## Tex13b – Testis expressed 13B, Mus musculus [Q99MW5]

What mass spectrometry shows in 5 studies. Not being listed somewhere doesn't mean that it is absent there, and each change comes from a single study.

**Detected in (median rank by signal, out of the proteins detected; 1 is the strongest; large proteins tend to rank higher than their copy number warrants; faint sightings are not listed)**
  testis | no. 2600 of 6600 (4 studies, 1600 to 3700)
  spermatogonia | no. 2800 of 4600 (1 study)

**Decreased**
  testes of postnatal day 14 mice; Stra8-Cre Rnu11 (U11 snRNA) knockout vs control: 1.6× (n=3)